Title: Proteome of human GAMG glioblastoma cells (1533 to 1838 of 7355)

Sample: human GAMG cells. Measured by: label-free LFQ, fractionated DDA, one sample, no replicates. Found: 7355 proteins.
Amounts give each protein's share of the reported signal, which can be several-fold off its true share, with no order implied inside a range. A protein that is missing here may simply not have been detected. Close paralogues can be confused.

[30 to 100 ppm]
gene,accession
AASDHPPT,Q9NRN7
ABCC1,P33527
ABHD10,Q9NUJ1
ACBD3,Q9H3P7
ADNP,Q9H2P0
AFAP1,Q8N556
AGK,Q53H12
AK6,Q9Y3D8
AKAP13,Q12802
AKR1D1,P51857
AKR7A2,O43488
ALCAM,Q13740
AMPD2,Q01433
AP3M1,Q9Y2T2
APPL1,Q9UKG1
ARFGAP1,Q8N6T3
ARFGEF2,Q9Y6D5
ARHGAP17,Q68EM7
ARHGAP29,Q52LW3
ARHGEF1,Q92888
ARID1A,O14497
ARL6IP5,O75915
ARPC5L,Q9BPX5
ATP6V1E1,P36543
B4DL80,B4DL80
B7Z532,B7Z532
BAIAP2,I3L4C2
BICD2,Q8TD16
BLMH,Q13867
BOD1L1,Q8NFC6
BOP1,Q14137
BRD4,O60885
CADM1,Q9BY67
CAP2,P40123
CBX1,P83916
CBX5,P45973
CCAR1,Q8IX12
CHLSN,Q9BRJ6
CLASP1,Q7Z460
CLIP2,Q9UDT6
CLPTM1,O96005
CLPX,O76031
CMBL,Q96DG6
COL6A2,P12110
COPS5,Q92905
COX7A2,P14406
CPD,O75976
CPSF1,Q10570
CPSF3,Q9UKF6
CPSF7,Q8N684
CPT1A,P50416
CRK,P46108
CRYBG1,Q9Y4K1
CSK,P41240
CSNK2A2,P19784
CSTF1,Q05048
CSTF2,P33240
CTNNBL1,Q8WYA6
CTSA,P10619
CUL2,Q13617
CUL4A,Q13619
DAGLB,Q8NCG7
DCTN3,O75935
DDX24,Q9GZR7
DDX39A,O00148
DDX41,Q9UJV9
DDX56,Q9NY93
DECR1,Q16698
DFFA,O00273
DIDO1,Q9BTC0
DNAJC9,Q8WXX5
DPP9,Q86TI2
DRG2,P55039
DTD1,Q8TEA8
ECH1,Q13011
EIF2AK2,P19525
EIF2B1,Q14232
EIF2B3,Q9NR50
EIF2B4,Q9UI10
EIF4G3,A0A0U1RQK7
EPS15L1,Q9UBC2
EPS8,Q12929
ERBIN,Q96RT1
ERC1,Q8IUD2
EWSR1,Q01844
EXOC4,Q96A65
FAM3C,Q92520
FERMT2,Q96AC1
FRYL,O94915
GAK,O14976
GALNT7,Q86SF2
GBP1,P32455
GGCT,O75223
GIGYF2,Q6Y7W6
GIPC1,O14908
GMPPA,Q96IJ6
GNAI3,P08754
GNL2,Q13823
GOLGA3,Q08378
GOLIM4,O00461
GPD2,P43304
GPKOW,Q92917
GPX8,E7ETY7
GRSF1,Q12849
GTF3C1,Q12789
H1-4,P10412
HACD3,Q9P035
HADH,Q16836
HAT1,O14929
HDGFL2,Q7Z4V5
HIBADH,P31937
HMGB3,O15347
HNRNPH2,P55795
HNRNPLL,Q8WVV9
HSD17B12,Q53GQ0
HSPA4L,O95757
IDH3G,P51553
IFITM3,Q01628
IGF2BP1,Q9NZI8
IK,Q13123
IMPA1,P29218
INF2,Q27J81
IPO11,Q9UI26
ITGB6,P18564
ITPR2,Q14571
IVD,P26440
KIAA0415,A4D1Z4
KIF11,P52732
KIFBP,Q96EK5
KLC2,Q9H0B6
KPNA3,O00505
KRR1,Q13601
LACTB2,Q53H82
LBR,Q14739
LGALS3BP,Q08380
LNPEP,Q9UIQ6
LRRC40,Q9H9A6
LSM2,Q9Y333
LSM8,O95777
MAN2C1,Q9NTJ4
MBNL1,Q9NR56
MCCC2,Q9HCC0
MCMBP,Q9BTE3
MDN1,Q9NU22
ME2,P23368
MMS19,Q96T76
MOB1A,Q9H8S9
MRPL37,Q9BZE1
MRPS22,P82650
MTA2,O94776
MTHFD1L,Q6UB35
MYCBP,Q99417
NCOR2,Q9Y618
NDC80,O14777
NDUFA9,Q16795
NDUFAF2,Q8N183
NELFA,Q9H3P2
NOP14,P78316
NUDCD1,Q96RS6
NUDCD2,Q8WVJ2
NUP133,Q8WUM0
NUP43,Q8NFH3
NUP54,Q7Z3B4
NUP62,P37198
NUP88,Q99567
OGT,O15294
OK/KNS-cl.6,Q8NI62
OXCT1,P55809
OXSR1,O95747
PARP4,Q9UKK3
PAWR,Q96IZ0
PC,P11498
PCYOX1,Q9UHG3
PCYT2,Q99447
PDE12,Q6L8Q7
PDXDC1,Q6P996
PECI,Q6IBN4
PFDN4,Q9NQP4
PGP,A6NDG6
PHF5A,Q7RTV0
PICALM,Q13492
PIGT,Q969N2
PLCB3,Q01970
PLRG1,O43660
PNP,P00491
POLR1A,O95602
POLR1C,O15160
POLR2H,P52434
POP1,Q99575
POTEE,Q6S8J3
PPID,Q08752
PPIF,P30405
PPP1R13L,Q8WUF5
PPP1R18,Q6NYC8
PPP3CA,Q08209
PRKAA1,Q13131
PRNP,P04156
PRPF3,O43395
PRRC2A,P48634
PSMB6,P28072
PSPC1,Q8WXF1
PTCD3,Q96EY7
PTGES,O14684
PTPN12,Q05209
PUM1,Q14671
PUS7,Q96PZ0
RAB18,Q9NP72
RAB21,Q9UL25
RAB32,Q13637
RAB35,Q15286
RABGAP1,Q9Y3P9
RAD21,O60216
RAI14,Q9P0K7
RANBP3,Q9H6Z4
RAVER1,Q8IY67
RBM27,Q9P2N5
RER1,O15258
REXO2,H0YG54
RFC3,P40938
RNF114,Q9Y508
RNF20,Q5VTR2
RO60,P10155
RPA2,P15927
RPA3,P35244
RPAP3,Q9H6T3
RPF2,Q9H7B2
RPRD1B,Q9NQG5
RPS6KA1,Q15418
RRM1,P23921
RRP1,P56182
RRP1B,Q14684
RSU1,Q15404
RTCA,O00442
SAR1B,Q9Y6B6
SCAMP3,O14828
SCRIB,A0A0G2JPP5
SEC13,P55735
SEC23IP,Q9Y6Y8
SEPTIN10,Q9P0V9
SEPTIN8,Q92599
SERPINE1,P05121
SETX,Q7Z333
SF3B6,Q9Y3B4
SH3BGRL,O75368
SIN3A,Q96ST3
SIPA1L2,Q9P2F8
SKIC3,Q6PGP7
SKIC8,Q9GZS3
SKIV2L,Q96BC0
SLC25A22,Q9H936
SMARCE1,Q969G3
SMU1,Q2TAY7
SNRPF,P62306
SORD,Q00796
SPR,P35270
SPTLC1,O15269
SRPK1,Q96SB4
SRSF10,O75494
STIM1,Q13586
STK26,Q9P289
STRN,O43815
STUB1,Q9UNE7
STXBP1,P61764
STXBP3,O00186
SUGP2,Q8IX01
SUMO1,P63165
TBC1D15,Q8TC07
TBL1XR1,Q9BZK7
TCEA1,P23193
TFG,Q92734
THOC3,Q96J01
TIAL1,Q01085
TIPRL,O75663
TMED4,Q7Z7H5
TMEM214,Q6NUQ4
TOP2B,Q02880
TRIP12,Q14669
TSG101,Q99816
TSR1,Q2NL82
TUBA1A,Q71U36
TUBA1C,Q9BQE3
TUBB4A,P04350
TXNDC9,O14530
U2AF1,Q01081
UBE2L3,P68036
UBE2Z,Q9H832
UBLCP1,Q8WVY7
UFL1,O94874
UNC45A,Q9H3U1
UROD,P06132
USP15,Q9Y4E8
UTP14A,Q9BVJ6
VAMP3,Q15836
VBP1,P61758
WASHC2A,Q641Q2
WBP11,Q9Y2W2
WDHD1,O75717
WDR3,Q9UNX4
WDR5,P61964
WDR77,Q9BQA1
WDR82,Q6UXN9
XPNPEP1,Q9NQW7
YLPM1,P49750
ZPR1,O75312
ZRANB2,O95218
ZW10,O43264